Trypanosoma cruzi TCDM_03589 D-isomer specific 2-hydroxyacid dehydrogenase-protein

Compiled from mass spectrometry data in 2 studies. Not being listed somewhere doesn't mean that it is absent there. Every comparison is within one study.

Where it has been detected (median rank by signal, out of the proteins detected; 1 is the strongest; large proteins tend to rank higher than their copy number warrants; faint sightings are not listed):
- cultured cells (Trypanosoma cruzi with Rattus norvegicus) | no. 510 of 3100 (1 study)
- cultured cells | no. 1400 of 3500 (2 studies, 590 to 2200)

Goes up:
- Trypanosoma cruzi Sylvio X10 metacyclic trypomastigotes purified from culture vs Trypanosoma cruzi Sylvio X10 epimastigotes from axenic culture | metacyclic trypomastigotes vs epimastigotes | 3.2x (n=4)
- Trypanosoma cruzi Sylvio X10 amastigotes purified from infected H9-C2 cardiomyocyte cultures vs Trypanosoma cruzi Sylvio X10 epimastigotes from axenic culture | amastigotes vs epimastigotes | 3.5x (n=4)
- Trypanosoma cruzi Sylvio X10 cell culture-derived trypomastigotes from infected H9-C2 cardiomyocyte cultures vs Trypanosoma cruzi Sylvio X10 epimastigotes from axenic culture | cell-derived trypomastigotes vs epimastigotes | 8.8x (n=4)